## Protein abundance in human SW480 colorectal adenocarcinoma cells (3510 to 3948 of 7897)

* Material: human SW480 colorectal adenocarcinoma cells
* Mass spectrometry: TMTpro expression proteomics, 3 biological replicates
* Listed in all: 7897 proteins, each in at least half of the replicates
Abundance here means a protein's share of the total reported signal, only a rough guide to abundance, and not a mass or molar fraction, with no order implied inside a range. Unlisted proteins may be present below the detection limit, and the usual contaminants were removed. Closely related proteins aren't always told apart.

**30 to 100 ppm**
* ABHD12
* BACC1
* BAG5
* CEP55
* COASY
* COG5
* COG8
* COIL
* CPSF4
* DOHH
* EP300
* ERAL1
* EXD2
* EXOSC1
* GADD45GIP1
* GCSH
* GK
* GMPPA
* HDHD2
* ICAM1
* IVNS1ABP
* JAG1
* KIF20A
* KYAT1
* LRRFIP2
* LSM12
* MAGED1
* MAK16
* METTL5
* MIA2
* MINPP1
* NDUFS8
* NFKB1
* NMRAL1
* NRBP1
* NXN
* OTUD5
* PEF1
* PPP6R1
* PRMT7
* PWWP2A
* QRICH1
* RABEPK
* RAI14
* RASA1
* RIC8A
* RMND5A
* RNASEH1
* SHC1
* SLC39A7
* SNX8
* TEAD4
* TMEM209
* UBA5
* UBE2A
* UPP1
* VPS52
* XRN1

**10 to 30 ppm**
* ABCD1
* ACP6
* ACTBL2
* ADAM9
* ADAP1
* ADPRS
* AKT1S1
* ALG13
* ALPP
* ANKRD27
* AP3S1
* APOBEC3C
* ARHGEF28
* ARIH2
* ASF1A
* ASF1B
* ATG7
* ATP1B1
* ATP5ME
* ATP5MF
* ATP5MK
* ATPAF1
* AURKA
* BCAR1
* BCL2L13
* BET1L
* BID
* BLM
* BLOC1S3
* BRAT1
* BRD8
* BRD9
* BRK1
* C1GALT1
* C1orf198
* CALCOCO2
* CAMK2D
* CAMSAP2
* CAPN7
* CCDC78
* CCDC88A
* CCDC91
* CCDC93
* CCDC97
* CCNB2
* CCNK
* CD58
* CDC42BPA
* CDCA5
* CDK13
* CDKN2AIPNL
* CENPH
* CEP128
* CHKA
* CHM
* CHMP7
* CLASRP
* CLP1
* CMYA5
* CNNM3
* CNPY3
* COA6
* COG6
* COG7
* COMMD3
* COMMD6
* COQ5
* COQ8B
* COX20
* COX7A2
* CRACR2A
* CSNK1D
* CST3
* CST7
* CTDP1
* CUEDC2
* CUTA
* DAG1
* DCP1A
* DCUN1D1
* DDX49
* DHRS1
* DHTKD1
* DIS3L2
* DLG3
* DMXL1
* DNAJB6
* DRAP1
* DTL
* DYNLT1
* ECD
* ECT2
* EED
* EHHADH
* ENDOD1
* ENDOG
* ENOSF1
* EPDR1
* EPHB2
* EPM2AIP1
* ETFDH
* EXOSC3
* FAIM
* FAM169A
* FAM91A1
* FARP1
* FBXO7
* FECH
* FLYWCH2
* FMNL1
* FNBP1
* FOXRED1
* FRAS1
* FTSJ1
* FUT8
* GALK2
* GLB1L2
* GLRX5
* GLTP
* GMEB2
* GOLGA5
* GOLT1B
* GPALPP1
* GPAT4
* GPATCH8
* GRK6
* GTF2H3
* GTPBP1
* GTPBP6
* HAUS8
* HDAC3
* HEATR5B
* HECTD3
* HERC4
* HGH1
* HIRIP3
* HTRA2
* HTT
* HYPK
* IFRD1
* IFT27
* IFT81
* IKBIP
* IMPA2
* INPP4A
* INTS10
* INTS14
* INTS2
* IRF2BPL
* ISYNA1
* ITPK1
* JMJD6
* KAT8
* KBTBD4
* KCTD12
* KDM5C
* KDSR
* KGD4
* KHDC4
* KIDINS220
* KIF13B
* KIF14
* KIF22
* KIFC1
* KIN
* KIZ
* KMT2D
* KNL1
* KNOP1
* LAMC1
* LAMTOR1
* LDAH
* LDLR
* LEO1
* LIMD1
* LRCH1
* LSM1
* LSM5
* LYPLAL1
* MACO1
* MACROD1
* MAP3K20
* MAPK9
* MCAM
* MCAT
* MEAF6
* MED23
* MED30
* MED6
* METTL1
* MFF
* MGAT5
* MIB1
* MICU1
* MICU2
* MIOS
* MIS18A
* MLKL
* MNAT1
* MPDU1
* MPG
* MPHOSPH6
* MRPL13
* MRPL14
* MRPL21
* MRPL52
* MRPL57
* MRTFB
* MTARC1
* MTIF2
* MTMR1
* MTMR2
* MUL1
* NABP2
* NACA2
* NADSYN1
* NANP
* NAXD
* NDUFAB1
* NDUFAF7
* NDUFB11
* NDUFB3
* NDUFC2
* NEDD1
* NENF
* NGDN
* NIT1
* NKAP
* NPEPL1
* NSMCE2
* NSMCE3
* NSMCE4A
* NUB1
* NUBP1
* NUDT15
* OBI1
* OPTN
* OSBPL2
* OSGEP
* PACS1
* PAIP2
* PALS1
* PCCB
* PDCL3
* PDPK1
* PDZD8
* PEX5
* PHF10
* PI4K2A
* PIH1D1
* PIK3R4
* PIP4K2A
* PLEK2
* PMF1
* PNISR
* POGZ
* POLR2K
* POLR3B
* POM121C
* PPM1F
* PPP1R2
* PRC1
* PRKD2
* PRPF39
* PSAP
* PSMB8
* PTCD1
* PTER
* PTGR2
* PUM2
* QSER1
* RAB5A
* RABGEF1
* RACGAP1
* RAD23A
* RAP2B
* RAP2C
* RAPGEF6
* RBMS1
* REL
* RING1
* RINT1
* RIPK1
* RP9
* RPAIN
* RPE
* RPLP1
* RPP38
* RPS29
* RPS6KB1
* RPTOR
* RRAGA
* RRP36
* RTN4IP1
* RUFY2
* S100A3
* SAP30BP
* SCAMP4
* SCPEP1
* SEC24D
* SEC61B
* SETDB1
* SFXN3
* SH2D4A
* SH3BGRL2
* SLC12A4
* SLC25A22
* SLC25A46
* SLC26A6
* SLC30A9
* SLC35B2
* SLC4A2
* SLC4A7
* SLC5A3
* SLU7
* SMAP1
* SMG1
* SMG9
* SMYD2
* SSH3
* STAG1
* STRN4
* STX3
* STX6
* STX7
* STX8
* SURF2
* SYF2
* SYNE2
* TACC2
* TAF6L
* TAF9
* TBC1D13
* TBC1D23
* TBC1D5
* TBCC
* TBK1
* TEX30
* TFB1M
* THEM4
* TMEM126A
* TMEM230
* TMLHE
* TMSB4X
* TMTC3
* TNPO2
* TNS4
* TP53BP2
* TP53RK
* TPD52L1
* TRAM1
* TRAPPC4
* TRIM24
* TRIP6
* TRUB1
* TSTD1
* TUBB4A
* UBE2H
* UBE2Q1
* UBXN6
* UCKL1
* UFSP2
* URI1
* USE1
* USP28
* USP3
* USP34
* VAV2
* VPS33A
* VTI1B
* WASH2P
* WDFY1
* WRAP53
* ZC3HAV1L
* ZCCHC3
* ZCRB1
* ZNF148
* ZNF24
* ZNF346
* ZWILCH
* ZWINT